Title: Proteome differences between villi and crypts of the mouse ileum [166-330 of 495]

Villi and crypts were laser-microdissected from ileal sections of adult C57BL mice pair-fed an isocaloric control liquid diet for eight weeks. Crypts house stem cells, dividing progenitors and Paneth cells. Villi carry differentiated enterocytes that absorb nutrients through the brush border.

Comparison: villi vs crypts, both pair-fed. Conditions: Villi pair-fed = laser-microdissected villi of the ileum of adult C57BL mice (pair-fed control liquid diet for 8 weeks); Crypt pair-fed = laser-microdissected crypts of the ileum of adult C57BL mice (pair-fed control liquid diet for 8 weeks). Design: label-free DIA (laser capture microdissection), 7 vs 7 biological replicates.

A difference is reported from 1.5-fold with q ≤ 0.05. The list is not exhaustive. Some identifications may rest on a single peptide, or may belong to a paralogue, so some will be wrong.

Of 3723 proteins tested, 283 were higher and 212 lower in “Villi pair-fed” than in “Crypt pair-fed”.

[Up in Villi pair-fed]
• Vps8  3.7x, 7/7 agree
• Rdh7  3.6x, 6/7 agree
• Ylpm1  3.5x, 6/6 agree
• Aldob  3.5x, 7/7 agree
• Btnl1  3.4x, 6/7 agree
• Xpnpep1  3.4x, 7/7 agree
• Gda  3.4x, 6/6 agree
• Golt1a  3.4x, 6/7 agree
• Cir1  3.4x, 6/6 agree
• Cox7a1  3.3x, 6/7 agree
• Prxl2b  3.3x, 6/6 agree
• Pmfbp1  3.3x, 6/6 agree
• Gpat3  3.3x, 6/6 agree
• Gk  3.3x, 7/7 agree
• Glod5  3.2x, 7/7 agree
• Tmt1b  3.2x, 7/7 agree
• Endog  3.2x, 6/6 agree
• Rpp38  3.2x, 5/5 agree
• Reep6  3.1x, 7/7 agree
• Iqgap2  3.1x, 6/7 agree
• Lpcat3  3.1x, 7/7 agree
• Apoa2  3.1x, 4/4 agree
• Rnasel  3.1x, 6/7 agree
• Brox  3.1x, 7/7 agree
• Plcd1  3x, 6/7 agree
• Gsdmd  3x, 6/7 agree
• Slc52a2  3x, 7/7 agree
• Dpyd  3x, 7/7 agree
• Ly75  3x, 7/7 agree
• Hsd3b3  2.9x, 6/7 agree
• Ceacam20  2.9x, 6/6 agree
• Glrx  2.9x, 6/6 agree
• Chp2  2.9x, 7/7 agree
• Slc6a6  2.9x, 7/7 agree
• Trim31  2.9x, 7/7 agree
• Q91V76, Ester hydrolase C11orf54 homolog  2.8x, 7/7 agree
• Slc30a1  2.8x, 7/7 agree
• Slc25a20  2.8x, 7/7 agree
• Gal3st2  2.8x, 7/7 agree
• Cmpk2  2.7x, 6/6 agree
• Elmo3  2.7x, 7/7 agree
• Cbr1  2.7x, 6/7 agree
• Plvap  2.7x, 7/7 agree
• Abcg2  2.7x, 6/7 agree
• Myh14  2.6x, 6/6 agree
• Hsd17b7  2.6x, 7/7 agree
• Abcg8  2.6x, 6/6 agree
• Prkra  2.6x, 6/6 agree
• Nckipsd  2.6x, 3/3 agree
• S100a10  2.6x, 7/7 agree
• Abcg5  2.6x, 7/7 agree
• Abcd3  2.6x, 6/6 agree
• Dock5  2.6x, 7/7 agree
• Plscr1  2.6x, 7/7 agree
• Fdft1  2.6x, 6/6 agree
• Atp1b1  2.5x, 6/6 agree
• Cab39  2.5x, 7/7 agree
• Lpin3  2.5x, 7/7 agree
• Gpat4  2.5x, 7/7 agree
• Gsdme  2.5x, 7/7 agree
• Cab39l  2.5x, 6/6 agree
• Sqor  2.5x, 7/7 agree
• Casp8  2.5x, 7/7 agree
• Zg16  2.5x, 7/7 agree
• Cdh17  2.4x, 7/7 agree
• Rab19  2.4x, 7/7 agree
• Cyp2c40  2.4x, 7/7 agree
• Dhcr24  2.4x, 6/7 agree
• Fbxo6  2.4x, 6/6 agree
• Clrn3  2.4x, 7/7 agree
• P2rx1  2.4x, 7/7 agree
• Epb41l1  2.4x, 6/6 agree
• Cideb  2.4x, 7/7 agree
• Ilvbl  2.4x, 6/7 agree
• Slc39a4  2.3x, 7/7 agree
• Trpm4  2.3x, 7/7 agree
• Gpa33  2.3x, 7/7 agree
• Sccpdh  2.3x, 7/7 agree
• Lap3  2.3x, 7/7 agree
• Mvp  2.3x, 7/7 agree
• Cmpk1  2.3x, 6/6 agree
• Abcb6  2.2x, 7/7 agree
• Pitpna  2.2x, 6/7 agree

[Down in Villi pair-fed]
• Bop1  2.4x, 4/4 agree
• Ddx21  2.4x, 6/6 agree
• Mtrex  2.4x, 7/7 agree
• B4galt5  2.4x, 6/6 agree
• Cbx3  2.4x, 6/6 agree
• Rab3d  2.4x, 6/6 agree
• B4galt1  2.4x, 7/7 agree
• Rfc4  2.3x, 6/6 agree
• Nol9  2.3x, 5/5 agree
• Trim28  2.3x, 7/7 agree
• Tmem70  2.3x, 6/7 agree
• Dkc1  2.3x, 6/6 agree
• Cd99  2.3x, 7/7 agree
• Slc7a5  2.3x, 5/5 agree
• Ddb1  2.3x, 7/7 agree
• Rab3c  2.3x, 5/5 agree
• Champ1  2.2x, 7/7 agree
• Parp1  2.2x, 6/6 agree
• Txnip  2.2x, 6/6 agree
• Gnl3  2.2x, 6/6 agree
• Pdcd11  2.2x, 7/7 agree
• Pigr  2.2x, 7/7 agree
• Cebpz  2.2x, 3/3 agree
• Mcm5  2.2x, 6/6 agree
• Fn1  2.2x, 7/7 agree
• Nedd4  2.2x, 7/7 agree
• Ints11  2.2x, 6/6 agree
• Rcc2  2.2x, 7/7 agree
• Pdcd4  2.1x, 4/4 agree
• Eif5b  2.1x, 7/7 agree
• Elapor1  2.1x, 6/6 agree
• Ddx47  2.1x, 3/3 agree
• Myh11  2.1x, 7/7 agree
• Ssrp1  2.1x, 7/7 agree
• Cpsf3  2.1x, 6/6 agree
• Nop56  2.1x, 7/7 agree
• Cluh  2.1x, 6/7 agree
• Gtpbp4  2.1x, 7/7 agree
• Fus  2.1x, 7/7 agree
• Dnttip2  2.1x, 7/7 agree
• Pdlim7  2.1x, 6/6 agree
• Pbrm1  2x, 6/6 agree
• Gvin1  2x, 7/7 agree
• Rfc2  2x, 5/5 agree
• Dhx15  2x, 7/7 agree
• Ergic1  2x, 7/7 agree
• Baz1b  2x, 7/7 agree
• Rab27a  2x, 6/6 agree
• Ddx50  2x, 7/7 agree
• Numa1  2x, 7/7 agree
• Khdrbs1  2x, 7/7 agree
• Top2b  2x, 7/7 agree
• Ctbp2  2x, 7/7 agree
• Nop58  2x, 7/7 agree
• Frg1  2x, 4/4 agree
• Cbx5  2x, 6/6 agree
• Lpp  2x, 7/7 agree
• Smc2  2x, 5/5 agree
• L1cam  1.9x, 7/7 agree
• Rad21  1.9x, 6/6 agree
• Rps15a  1.9x, 7/7 agree
• Nap1l1  1.9x, 7/7 agree
• Hcfc1  1.9x, 7/7 agree
• Smc1a  1.9x, 7/7 agree
• Rpl29  1.9x, 7/7 agree
• Rps27  1.9x, 7/7 agree
• Fkbp11  1.9x, 7/7 agree
• Huwe1  1.9x, 7/7 agree
• Smarca4  1.9x, 7/7 agree
• Bag3  1.9x, 5/5 agree
• Hnf4a  1.9x, 7/7 agree
• Ddx17  1.9x, 6/6 agree
• Csrp1  1.9x, 6/6 agree
• Pals2  1.9x, 4/4 agree
• Serbp1  1.9x, 5/7 agree
• Ddx27  1.9x, 6/6 agree
• Ccdc162  1.9x, 3/3 agree
• Mki67  1.9x, 7/7 agree
• Pds5a  1.9x, 7/7 agree
• Wls  1.9x, 7/7 agree
• Flnc  1.9x, 7/7 agree
• Utp15  1.8x, 5/5 agree